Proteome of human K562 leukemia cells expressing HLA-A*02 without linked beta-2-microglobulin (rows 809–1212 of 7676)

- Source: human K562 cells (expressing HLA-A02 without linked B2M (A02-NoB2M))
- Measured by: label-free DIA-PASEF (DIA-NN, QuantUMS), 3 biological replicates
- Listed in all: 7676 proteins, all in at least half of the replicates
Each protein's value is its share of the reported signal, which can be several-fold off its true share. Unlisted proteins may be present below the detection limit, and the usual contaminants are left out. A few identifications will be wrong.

- SGTA Small glutamine-rich tetratricopeptide repeat-containing protein alpha [260 ppm]
- TIMM13 Mitochondrial import inner membrane translocase subunit Tim13 [260 ppm]
- TMED2 Transmembrane emp24 domain-containing protein 2 [260 ppm]
- ARCN1 Coatomer subunit delta [260 ppm]
- MPC2 Mitochondrial pyruvate carrier 2 [260 ppm]
- LSM1 U6 snRNA-associated Sm-like protein LSm1 [260 ppm]
- BUB3 Mitotic checkpoint protein BUB3 [260 ppm]
- UCHL5 Ubiquitin carboxyl-terminal hydrolase isozyme L5 [260 ppm]
- NUCB2 Nucleobindin-2 [260 ppm]
- UCHL3 Ubiquitin carboxyl-terminal hydrolase isozyme L3 [250 ppm]
- ACSL3 Fatty acid CoA ligase Acsl3 [250 ppm]
- TCEA1 Transcription elongation factor A protein 1 [250 ppm]
- MT-ND2 NADH-ubiquinone oxidoreductase chain 2 [250 ppm]
- STAT5A Signal transducer and activator of transcription 5A [250 ppm]
- SLC2A1 Solute carrier family 2, facilitated glucose transporter member 1 [250 ppm]
- FHL3 Four and a half LIM domains protein 3 [250 ppm]
- CAPN1 Calpain-1 catalytic subunit [250 ppm]
- SF3B6 Splicing factor 3B subunit 6 [250 ppm]
- RNPS1 RNA-binding protein with serine-rich domain 1 [250 ppm]
- CYB5R3 NADH-cytochrome b5 reductase 3 [250 ppm]
- DNAJB1 DnaJ homolog subfamily B member 1 [250 ppm]
- WDR77 Methylosome protein WDR77 [250 ppm]
- GET3 ATPase GET3 [250 ppm]
- CCPG1 Cell cycle progression protein 1 [250 ppm]
- CLIC4 Chloride intracellular channel protein 4 [250 ppm]
- SF3A1 Splicing factor 3A subunit 1 [250 ppm]
- GRHPR Glyoxylate reductase/hydroxypyruvate reductase [250 ppm]
- CTNNBL1 Beta-catenin-like protein 1 [250 ppm]
- CAD Multifunctional protein CAD [250 ppm]
- CSTF1 Cleavage stimulation factor subunit 1 [250 ppm]
- CNPY2 Protein canopy homolog 2 [250 ppm]
- ATP6V1G1 V-type proton ATPase subunit G 1 [250 ppm]
- SRPRB Signal recognition particle receptor subunit beta [250 ppm]
- GSR Glutathione reductase, mitochondrial [250 ppm]
- PRPF40A Pre-mRNA-processing factor 40 homolog A [250 ppm]
- UBE2H Ubiquitin-conjugating enzyme E2 H [250 ppm]
- CAPNS1 Calpain small subunit 1 [250 ppm]
- EIF3C Eukaryotic translation initiation factor 3 subunit C [250 ppm]
- SACM1L Phosphatidylinositol-3-phosphatase SAC1 [250 ppm]
- PSMG3 Proteasome assembly chaperone 3 [250 ppm]
- CISD1 CDGSH iron-sulfur domain-containing protein 1 [250 ppm]
- PGM3 Phosphoacetylglucosamine mutase [250 ppm]
- ATP1A1 Sodium/potassium-transporting ATPase subunit alpha-1 [250 ppm]
- GHITM Growth hormone-inducible transmembrane protein [250 ppm]
- GRB2 Growth factor receptor-bound protein 2 [250 ppm]
- VPS29 Vacuolar protein sorting-associated protein 29 [250 ppm]
- UBE2D3 Ubiquitin-conjugating enzyme E2 D3 [240 ppm]
- UBE2M NEDD8-conjugating enzyme Ubc12 [240 ppm]
- CHMP4B Charged multivesicular body protein 4b [240 ppm]
- TXNL1 Thioredoxin-like protein 1 [240 ppm]
- UBQLN4 Ubiquilin-4 [240 ppm]
- HNRNPUL1 Heterogeneous nuclear ribonucleoprotein U-like protein 1 [240 ppm]
- CARHSP1 Calcium-regulated heat-stable protein 1 [240 ppm]
- TRIM25 E3 ubiquitin/ISG15 ligase TRIM25 [240 ppm]
- UPF1 Regulator of nonsense transcripts 1 [240 ppm]
- EIF4EBP1 Eukaryotic translation initiation factor 4E-binding protein 1 [240 ppm]
- COPB1 Coatomer subunit beta [240 ppm]
- CARS1 Cysteine--tRNA ligase, cytoplasmic [240 ppm]
- MAGOHB/MAGOH Protein mago nashi homolog 2 [240 ppm]
- HACD3 Very-long-chain (3R)-3-hydroxyacyl-CoA dehydratase 3 [240 ppm]
- UBXN1 UBX domain-containing protein 1 [240 ppm]
- SMARCA5 SWI/SNF-related matrix-associated actin-dependent regulator of chromatin subfamily A member 5 [240 ppm]
- PYCR2 Pyrroline-5-carboxylate reductase 2 [240 ppm]
- RAD50 DNA repair protein RAD50 [240 ppm]
- NAA15 N-alpha-acetyltransferase 15, NatA auxiliary subunit [240 ppm]
- KRT19 Keratin, type I cytoskeletal 19 [240 ppm]
- CNBP CCHC-type zinc finger nucleic acid binding protein [240 ppm]
- AIMP1 Aminoacyl tRNA synthase complex-interacting multifunctional protein 1 [240 ppm]
- MTDH Protein LYRIC [240 ppm]
- ITPA Inosine triphosphate pyrophosphatase [240 ppm]
- ISOC1 Isochorismatase domain-containing protein 1 [240 ppm]
- NSDHL Sterol-4-alpha-carboxylate 3-dehydrogenase, decarboxylating [240 ppm]
- PPP3CC Serine/threonine-protein phosphatase 2B catalytic subunit gamma isoform [240 ppm]
- MTA3 Metastasis-associated protein MTA3 [240 ppm]
- MOGS Mannosyl-oligosaccharide glucosidase [240 ppm]
- SRI Sorcin [240 ppm]
- COPZ1 Coatomer subunit zeta-1 [240 ppm]
- STT3A Dolichyl-diphosphooligosaccharide--protein glycosyltransferase subunit STT3A [240 ppm]
- SRRM1 Serine/arginine repetitive matrix protein 1 [240 ppm]
- THOC2 THO complex subunit 2 [240 ppm]
- STOML2 Stomatin-like protein 2, mitochondrial [240 ppm]
- IDH3A Isocitrate dehydrogenase [NAD] subunit alpha, mitochondrial [230 ppm]
- TOR1AIP1 Torsin-1A-interacting protein 1 [230 ppm]
- THRAP3 Thyroid hormone receptor-associated protein 3 [230 ppm]
- BCAT1 Branched-chain-amino-acid aminotransferase, cytosolic [230 ppm]
- BCLAF1 Bcl-2-associated transcription factor 1 [230 ppm]
- COA6 Cytochrome c oxidase assembly factor 6 homolog [230 ppm]
- APEX1 DNA repair nuclease/redox regulator APEX1 [230 ppm]
- CAB39L Calcium-binding protein 39-like [230 ppm]
- CEPT1 Choline/ethanolaminephosphotransferase 1 [230 ppm]
- MCTS1 Malignant T-cell-amplified sequence 1 [230 ppm]
- GLUD1 Glutamate dehydrogenase 1, mitochondrial [230 ppm]
- UQCRC1 Cytochrome b-c1 complex subunit 1, mitochondrial [230 ppm]
- TOMM22 Mitochondrial import receptor subunit TOM22 homolog [230 ppm]
- SMARCC1 SWI/SNF complex subunit SMARCC1 [230 ppm]
- FKBP3 Peptidyl-prolyl cis-trans isomerase FKBP3 [230 ppm]
- COPA Coatomer subunit alpha [230 ppm]
- MYL12B/MYL12A Myosin regulatory light chain 12B [230 ppm]
- SUCLG1 Succinate--CoA ligase [ADP/GDP-forming] subunit alpha, mitochondrial [230 ppm]
- SDHA Succinate dehydrogenase [ubiquinone] flavoprotein subunit, mitochondrial [230 ppm]
- BOLA2 BolA-like protein 2 [230 ppm]
- GLOD4 Glyoxalase domain-containing protein 4 [230 ppm]
- PPM1B Protein phosphatase 1B [230 ppm]
- EIF3K Eukaryotic translation initiation factor 3 subunit K [230 ppm]
- COX5A Cytochrome c oxidase subunit 5A, mitochondrial [230 ppm]
- SUMO2 Small ubiquitin-related modifier 2 [230 ppm]
- SEPTIN2 Septin-2 [230 ppm]
- AFG2A ATPase family gene 2 protein homolog A [230 ppm]
- UBAP2L Ubiquitin-associated protein 2-like [230 ppm]
- SEPTIN7 Septin-7 [230 ppm]
- DHCR7 7-dehydrocholesterol reductase [230 ppm]
- EIF3I Eukaryotic translation initiation factor 3 subunit I [230 ppm]
- SSRP1 FACT complex subunit SSRP1 [230 ppm]
- SLC7A5 Large neutral amino acids transporter small subunit 1 [230 ppm]
- SNRNP200 U5 small nuclear ribonucleoprotein 200 kDa helicase [230 ppm]
- ECI2 Enoyl-CoA delta isomerase 2 [230 ppm]
- NUDT3 Diphosphoinositol polyphosphate phosphohydrolase 1 [230 ppm]
- GNAI3 Guanine nucleotide-binding protein G(i) subunit alpha-3 [230 ppm]
- PGRMC1 Membrane-associated progesterone receptor component 1 [230 ppm]
- BAZ1B Tyrosine-protein kinase BAZ1B [230 ppm]
- DENR Density-regulated protein [230 ppm]
- PSMD1 26S proteasome non-ATPase regulatory subunit 1 [230 ppm]
- ACOT7 Cytosolic acyl coenzyme A thioester hydrolase [230 ppm]
- PCK2 Phosphoenolpyruvate carboxykinase [GTP], mitochondrial [230 ppm]
- H1-10 Histone H1.10 [230 ppm]
- PDHA1 Pyruvate dehydrogenase E1 component subunit alpha, somatic form, mitochondrial [220 ppm]
- PGRMC2 Membrane-associated progesterone receptor component 2 [220 ppm]
- GLUL Glutamine synthetase [220 ppm]
- ACTR2 Actin-related protein 2 [220 ppm]
- CPSF6 Cleavage and polyadenylation specificity factor subunit 6 [220 ppm]
- EIF2B3 Translation initiation factor eIF2B subunit gamma [220 ppm]
- ATP2A3 Sarcoplasmic/endoplasmic reticulum calcium ATPase 3 [220 ppm]
- HMBS Porphobilinogen deaminase [220 ppm]
- LAMTOR3 Ragulator complex protein LAMTOR3 [220 ppm]
- MTREX Exosome RNA helicase MTR4 [220 ppm]
- ATP6V1B2 V-type proton ATPase subunit B, brain isoform [220 ppm]
- PSMC4 26S proteasome regulatory subunit 6B [220 ppm]
- RTRAF RNA transcription, translation and transport factor protein [220 ppm]
- EBNA1BP2 Probable rRNA-processing protein EBP2 [220 ppm]
- AP2B1 AP-2 complex subunit beta [220 ppm]
- USO1 General vesicular transport factor p115 [220 ppm]
- SERPINB9 Serpin B9 [220 ppm]
- PPID Peptidyl-prolyl cis-trans isomerase D [220 ppm]
- PSMB7 Proteasome subunit beta type-7 [220 ppm]
- ENY2 Transcription and mRNA export factor ENY2 [220 ppm]
- RAC2 Ras-related C3 botulinum toxin substrate 2 [220 ppm]
- EBP 3-beta-hydroxysteroid-Delta(8),Delta(7)-isomerase [220 ppm]
- PFKP ATP-dependent 6-phosphofructokinase, platelet type [220 ppm]
- HEBP2 Heme-binding protein 2 [220 ppm]
- PDCD10 Programmed cell death protein 10 [220 ppm]
- SLIRP SRA stem-loop-interacting RNA-binding protein, mitochondrial [220 ppm]
- PRKCB Protein kinase C beta type [220 ppm]
- EIF3A Eukaryotic translation initiation factor 3 subunit A [220 ppm]
- PPP5C Serine/threonine-protein phosphatase 5 [220 ppm]
- CYRIB CYFIP-related Rac1 interactor B [220 ppm]
- HLA-B HLA class I histocompatibility antigen, B alpha chain [220 ppm]
- CDK2 Cyclin-dependent kinase 2 [220 ppm]
- PFDN5 Prefoldin subunit 5 [220 ppm]
- CCNB1 G2/mitotic-specific cyclin-B1 [220 ppm]
- SAFB2 Scaffold attachment factor B2 [220 ppm]
- NDUFA9 NADH dehydrogenase [ubiquinone] 1 alpha subcomplex subunit 9, mitochondrial [220 ppm]
- MAP1B Microtubule-associated protein 1B [220 ppm]
- ATP5PF ATP synthase peripheral stalk subunit F6, mitochondrial [220 ppm]
- TUT4 Terminal uridylyltransferase 4 [220 ppm]
- ATL3 Atlastin-3 [220 ppm]
- PGAM5 Serine/threonine-protein phosphatase PGAM5, mitochondrial [220 ppm]
- EPB41L2 Band 4.1-like protein 2 [220 ppm]
- NSFL1C NSFL1 cofactor p47 [220 ppm]
- EFHD2 EF-hand domain-containing protein D2 [220 ppm]
- TECR Very-long-chain enoyl-CoA reductase [220 ppm]
- RPL39/RPL39P5 Large ribosomal subunit protein eL39 [220 ppm]
- TNPO3 Transportin-3 [220 ppm]
- CSNK2A1 Casein kinase II subunit alpha [220 ppm]
- SUMO1 Small ubiquitin-related modifier 1 [220 ppm]
- PRPS1 Ribose-phosphate pyrophosphokinase 1 [210 ppm]
- CNN2 Calponin-2 [210 ppm]
- DDX1 ATP-dependent RNA helicase DDX1 [210 ppm]
- MT-CO2 Cytochrome c oxidase subunit 2 [210 ppm]
- SRRM2 Serine/arginine repetitive matrix protein 2 [210 ppm]
- DLST Dihydrolipoyllysine-residue succinyltransferase component of 2-oxoglutarate dehydrogenase complex, mitochondrial [210 ppm]
- LUC7L3 Luc7-like protein 3 [210 ppm]
- MYH10 Myosin-10 [210 ppm]
- UQCR10 Cytochrome b-c1 complex subunit 9 [210 ppm]
- CSNK2B Casein kinase II subunit beta [210 ppm]
- OTUB1 Ubiquitin thioesterase OTUB1 [210 ppm]
- TPP1 Tripeptidyl-peptidase 1 [210 ppm]
- PSME2 Proteasome activator complex subunit 2 [210 ppm]
- PFDN4 Prefoldin subunit 4 [210 ppm]
- SBDS Ribosome maturation protein SBDS [210 ppm]
- PDE12 2',5'-phosphodiesterase 12 [210 ppm]
- RUNX1 Runt-related transcription factor 1 [210 ppm]
- SOD2 Superoxide dismutase [Mn], mitochondrial [210 ppm]
- IPO4 Importin-4 [210 ppm]
- BAG6 Large proline-rich protein BAG6 [210 ppm]
- SNRPB2 U2 small nuclear ribonucleoprotein B'' [210 ppm]
- PSMD14 26S proteasome non-ATPase regulatory subunit 14 [210 ppm]
- VPS4A Vacuolar protein sorting-associated protein 4A [210 ppm]
- EXOC2 Exocyst complex component 2 [210 ppm]
- JPT2 Jupiter microtubule associated homolog 2 [210 ppm]
- CBX5 Chromobox protein homolog 5 [210 ppm]
- PRKACA cAMP-dependent protein kinase catalytic subunit alpha [210 ppm]
- GALM Galactose mutarotase [210 ppm]
- NOP2 28S rRNA (cytosine(4447)-C(5))-methyltransferase [210 ppm]
- NDUFA8 NADH dehydrogenase [ubiquinone] 1 alpha subcomplex subunit 8 [210 ppm]
- HK1 Hexokinase-1 [210 ppm]
- TNKS1BP1 182 kDa tankyrase-1-binding protein [210 ppm]
- CCDC47 PAT complex subunit CCDC47 [210 ppm]
- ACY1 Aminoacylase-1 [210 ppm]
- MAT2A S-adenosylmethionine synthase isoform type-2 [210 ppm]
- HSD17B4 Peroxisomal multifunctional enzyme type 2 [200 ppm]
- ADRM1 Proteasomal ubiquitin receptor ADRM1 [200 ppm]
- ABHD14B Putative protein-lysine deacylase ABHD14B [200 ppm]
- DHFR Dihydrofolate reductase [200 ppm]
- VPS26A Vacuolar protein sorting-associated protein 26A [200 ppm]
- BTF3L4 Transcription factor BTF3 homolog 4 [200 ppm]
- LMAN2 Vesicular integral-membrane protein VIP36 [200 ppm]
- PDHB Pyruvate dehydrogenase E1 component subunit beta, mitochondrial [200 ppm]
- DCTN1 Dynactin subunit 1 [200 ppm]
- ERLIN2 Erlin-2 [200 ppm]
- SLC25A4 ADP/ATP translocase 1 [200 ppm]
- DR1 Protein Dr1 [200 ppm]
- NDUFS2 NADH dehydrogenase [ubiquinone] iron-sulfur protein 2, mitochondrial [200 ppm]
- STK26 Serine/threonine-protein kinase 26 [200 ppm]
- CPSF3 Cleavage and polyadenylation specificity factor subunit 3 [200 ppm]
- TMX1 Thioredoxin-related transmembrane protein 1 [200 ppm]
- ARL1 ADP-ribosylation factor-like protein 1 [200 ppm]
- SF3B5 Splicing factor 3B subunit 5 [200 ppm]
- AKR1C2 Aldo-keto reductase family 1 member C2 [200 ppm]
- G3BP2 Ras GTPase-activating protein-binding protein 2 [200 ppm]
- WDR36 WD repeat-containing protein 36 [200 ppm]
- UBAP2 Ubiquitin-associated protein 2 [200 ppm]
- LAMP2 Lysosome-associated membrane glycoprotein 2 [200 ppm]
- RFC4 Replication factor C subunit 4 [200 ppm]
- MAD2L1 Mitotic spindle assembly checkpoint protein MAD2A [200 ppm]
- CLIC2 Chloride intracellular channel protein 2 [200 ppm]
- ACTR1A Alpha-centractin [200 ppm]
- SEC61A1 Protein transport protein Sec61 subunit alpha isoform 1 [200 ppm]
- SRSF4 Serine/arginine-rich splicing factor 4 [200 ppm]
- HNRNPH2 Heterogeneous nuclear ribonucleoprotein H2 [200 ppm]
- NEDD8 Ubiquitin-like protein NEDD8 [200 ppm]
- ATXN10 Ataxin-10 [200 ppm]
- ADSL Adenylosuccinate lyase [200 ppm]
- TXNDC17 Thioredoxin domain-containing protein 17 [200 ppm]
- RANGAP1 Ran GTPase-activating protein 1 [200 ppm]
- RRP12 RRP12-like protein [200 ppm]
- SUPT16H FACT complex subunit SPT16 [200 ppm]
- AHNAK Neuroblast differentiation-associated protein AHNAK [200 ppm]
- CTTN Src substrate cortactin [200 ppm]
- MTCH2 Mitochondrial carrier homolog 2 [190 ppm]
- ALDH2 Aldehyde dehydrogenase, mitochondrial [190 ppm]
- GPX4 Phospholipid hydroperoxide glutathione peroxidase GPX4 [190 ppm]
- RPS27L Ribosomal protein eS27-like [190 ppm]
- ACADVL Very long-chain specific acyl-CoA dehydrogenase, mitochondrial [190 ppm]
- CRYZ Quinone oxidoreductase [190 ppm]
- TIPRL TIP41-like protein [190 ppm]
- FLOT1 Flotillin-1 [190 ppm]
- SLTM SAFB-like transcription modulator [190 ppm]
- RFC5 Replication factor C subunit 5 [190 ppm]
- UFD1 Ubiquitin recognition factor in ER-associated degradation protein 1 [190 ppm]
- ARHGAP1 Rho GTPase-activating protein 1 [190 ppm]
- NUP205 Nuclear pore complex protein Nup205 [190 ppm]
- CZIB CXXC motif containing zinc binding protein [190 ppm]
- EDC4 Enhancer of mRNA-decapping protein 4 [190 ppm]
- LASP1 LIM and SH3 domain protein 1 [190 ppm]
- UQCRFS1 Cytochrome b-c1 complex subunit Rieske, mitochondrial [190 ppm]
- VRK1 Serine/threonine-protein kinase VRK1 [190 ppm]
- OXCT1 Succinyl-CoA:3-ketoacid coenzyme A transferase 1, mitochondrial [190 ppm]
- NAXE NAD(P)H-hydrate epimerase [190 ppm]
- EIF2B2 Translation initiation factor eIF2B subunit beta [190 ppm]
- BID BH3-interacting domain death agonist [190 ppm]
- DNPH1 5-hydroxymethyl-dUMP N-hydrolase [190 ppm]
- EIF3E Eukaryotic translation initiation factor 3 subunit E [190 ppm]
- LSM3 U6 snRNA-associated Sm-like protein LSm3 [190 ppm]
- GUSB Beta-glucuronidase [190 ppm]
- ATP5ME ATP synthase F(0) complex subunit e, mitochondrial [190 ppm]
- STX12 Syntaxin-12 [190 ppm]
- PREP Prolyl endopeptidase [190 ppm]
- MRPS9 Small ribosomal subunit protein uS9m [190 ppm]
- TRA2A Transformer-2 protein homolog alpha [190 ppm]
- UTP25 U3 small nucleolar RNA-associated protein 25 homolog [190 ppm]
- DCTN2 Dynactin subunit 2 [190 ppm]
- VBP1 Prefoldin subunit 3 [190 ppm]
- GALE UDP-glucose 4-epimerase [190 ppm]
- RAB2B Ras-related protein Rab-2B [190 ppm]
- NUP43 Nucleoporin Nup43 [190 ppm]
- PTBP3 Polypyrimidine tract-binding protein 3 [190 ppm]
- CTPS1 CTP synthase 1 [190 ppm]
- SAFB Scaffold attachment factor B1 [190 ppm]
- DYNLL1 Dynein light chain 1, cytoplasmic [190 ppm]
- PRAME Melanoma antigen preferentially expressed in tumors [190 ppm]
- ADSS2 Adenylosuccinate synthetase isozyme 2 [190 ppm]
- HDLBP Vigilin [190 ppm]
- PYCARD Apoptosis-associated speck-like protein containing a CARD [190 ppm]
- EPB41L1 Band 4.1-like protein 1 [190 ppm]
- PNN Pinin [190 ppm]
- IDI1 Isopentenyl-diphosphate Delta-isomerase 1 [190 ppm]
- MLEC Malectin [190 ppm]
- SEC31A Protein transport protein Sec31A [190 ppm]
- AK6 Adenylate kinase isoenzyme 6 [190 ppm]
- RPS6KA1 Ribosomal protein S6 kinase alpha-1 [190 ppm]
- CSK Tyrosine-protein kinase CSK [190 ppm]
- NDUFS1 NADH-ubiquinone oxidoreductase 75 kDa subunit, mitochondrial [190 ppm]
- THUMPD1 THUMP domain-containing protein 1 [190 ppm]
- UTP15 U3 small nucleolar RNA-associated protein 15 homolog [190 ppm]
- HM13 Signal peptide peptidase [190 ppm]
- YBX3 Y-box-binding protein 3 [180 ppm]
- RAB14 Ras-related protein Rab-14 [180 ppm]
- PFAS Phosphoribosylformylglycinamidine synthase [180 ppm]
- ACTL6A Actin-like protein 6A [180 ppm]
- PTPA Serine/threonine-protein phosphatase 2A activator [180 ppm]
- TMUB1 Transmembrane and ubiquitin-like domain-containing protein 1 [180 ppm]
- MRPS27 Small ribosomal subunit protein mS27 [180 ppm]
- RAB5A Ras-related protein Rab-5A [180 ppm]
- RAP2B Ras-related protein Rap-2b [180 ppm]
- MRTO4 mRNA turnover protein 4 homolog [180 ppm]
- QPRT Nicotinate-nucleotide pyrophosphorylase [carboxylating] [180 ppm]
- LETM1 Mitochondrial proton/calcium exchanger protein [180 ppm]
- RIDA 2-iminobutanoate/2-iminopropanoate deaminase [180 ppm]
- EIF2B1 Translation initiation factor eIF2B subunit alpha [180 ppm]
- RRM1 Ribonucleoside-diphosphate reductase large subunit [180 ppm]
- SCCPDH Saccharopine dehydrogenase-like oxidoreductase [180 ppm]
- RHOC Rho-related GTP-binding protein RhoC [180 ppm]
- GGCT Gamma-glutamylcyclotransferase [180 ppm]
- BYSL Bystin [180 ppm]
- EIF3D Eukaryotic translation initiation factor 3 subunit D [180 ppm]
- MYCBP c-Myc-binding protein [180 ppm]
- RER1 Protein RER1 [180 ppm]
- HPCAL1 Hippocalcin-like protein 1 [180 ppm]
- PWP2 Periodic tryptophan protein 2 homolog [180 ppm]
- FDXR NADPH:adrenodoxin oxidoreductase, mitochondrial [180 ppm]
- PDXK Pyridoxal kinase [180 ppm]
- FDFT1 Squalene synthase [180 ppm]
- FKBP8 Peptidyl-prolyl cis-trans isomerase FKBP8 [180 ppm]
- GTF2I General transcription factor II-I [180 ppm]
- HNRNPLL Heterogeneous nuclear ribonucleoprotein L-like [180 ppm]
- ATAD3A ATPase family AAA domain-containing protein 3A [180 ppm]
- ZC3H15 Zinc finger CCCH domain-containing protein 15 [180 ppm]
- COPG2 Coatomer subunit gamma-2 [180 ppm]
- PRPS2 Ribose-phosphate pyrophosphokinase 2 [180 ppm]
- UBR4 E3 ubiquitin-protein ligase UBR4 [180 ppm]
- RPA1 Replication protein A 70 kDa DNA-binding subunit [180 ppm]
- LAMTOR1 Ragulator complex protein LAMTOR1 [180 ppm]
- CHORDC1 Cysteine and histidine-rich domain-containing protein 1 [180 ppm]
- LCK Tyrosine-protein kinase Lck [180 ppm]
- NUP214 Nuclear pore complex protein Nup214 [180 ppm]
- PSMG1 Proteasome assembly chaperone 1 [180 ppm]
- ISOC2 Isochorismatase domain-containing protein 2 [180 ppm]
- PFDN2 Prefoldin subunit 2 [180 ppm]
- PABPN1 Polyadenylate-binding protein 2 [180 ppm]
- DAD1 Dolichyl-diphosphooligosaccharide--protein glycosyltransferase subunit DAD1 [180 ppm]
- GATD3 Glutamine amidotransferase-like class 1 domain-containing protein 3, mitochondrial [180 ppm]
- MRPL12 Large ribosomal subunit protein bL12m [180 ppm]
- KPNA4 Importin subunit alpha-3 [180 ppm]
- GAPVD1 GTPase-activating protein and VPS9 domain-containing protein 1 [180 ppm]
- RBM12 RNA-binding protein 12 [180 ppm]
- RAB27A Ras-related protein Rab-27A [180 ppm]
- CD63 CD63 antigen [180 ppm]
- TAOK3 Serine/threonine-protein kinase TAO3 [170 ppm]
- MSH2 DNA mismatch repair protein Msh2 [170 ppm]
- TBK1 Serine/threonine-protein kinase TBK1 [170 ppm]
- NMT1 Glycylpeptide N-tetradecanoyltransferase 1 [170 ppm]
- CPNE1 Copine-1 [170 ppm]
- DCTPP1 dCTP pyrophosphatase 1 [170 ppm]
- PPME1 Protein phosphatase methylesterase 1 [170 ppm]
- DPM1 Dolichol-phosphate mannosyltransferase subunit 1 [170 ppm]
- IGF2BP2 Insulin-like growth factor 2 mRNA-binding protein 2 [170 ppm]
- CAVIN1 Caveolae-associated protein 1 [170 ppm]
- ATP6V1E1 V-type proton ATPase subunit E 1 [170 ppm]
- PPM1F Protein phosphatase 1F [170 ppm]
- SPCS3 Signal peptidase complex subunit 3 [170 ppm]
- SLC2A3 Solute carrier family 2, facilitated glucose transporter member 3 [170 ppm]
- HDAC6 Protein deacetylase HDAC6 [170 ppm]
- UBTF Nucleolar transcription factor 1 [170 ppm]
- RO60 RNA-binding protein RO60 [170 ppm]
- LYRM7 Complex III assembly factor LYRM7 [170 ppm]
- PSPC1 Paraspeckle component 1 [170 ppm]
- PDLIM5 PDZ and LIM domain protein 5 [170 ppm]
- TPR Nucleoprotein TPR [170 ppm]
- DDB1 DNA damage-binding protein 1 [170 ppm]
- VKORC1L1 Vitamin K epoxide reductase complex subunit 1-like protein 1 [170 ppm]
- LARP1 La-related protein 1 [170 ppm]
- GTPBP4 GTP-binding protein 4 [170 ppm]
- NDUFB10 NADH dehydrogenase [ubiquinone] 1 beta subcomplex subunit 10 [170 ppm]
- TRMT112 Multifunctional methyltransferase subunit TRM112-like protein [170 ppm]
- SMCHD1 Structural maintenance of chromosomes flexible hinge domain-containing protein 1 [170 ppm]
- APEH Acylamino-acid-releasing enzyme [170 ppm]
- ARHGEF2 Rho guanine nucleotide exchange factor 2 [170 ppm]
- QARS1 Glutamine--tRNA ligase [170 ppm]
- CIRBP Cold-inducible RNA-binding protein [170 ppm]
- CCNA2 Cyclin-A2 [170 ppm]
- LSM12 Protein LSM12 [170 ppm]
- U2SURP U2 snRNP-associated SURP motif-containing protein [170 ppm]
- POLE DNA polymerase epsilon catalytic subunit A [170 ppm]
- NNT NAD(P) transhydrogenase, mitochondrial [170 ppm]
- ADK Adenosine kinase [170 ppm]
- DYNLRB1 Dynein light chain roadblock-type 1 [170 ppm]
- GMPR GMP reductase 1 [170 ppm]
- ELP3 Elongator complex protein 3 [170 ppm]
- XPOT Exportin-T [170 ppm]
- GSS Glutathione synthetase [170 ppm]
- TRRAP Transformation/transcription domain-associated protein [170 ppm]
- SEPTIN9 Septin-9 [170 ppm]
- MYL6 Myosin light polypeptide 6 [170 ppm]
- ACOT13 Acyl-coenzyme A thioesterase 13 [170 ppm]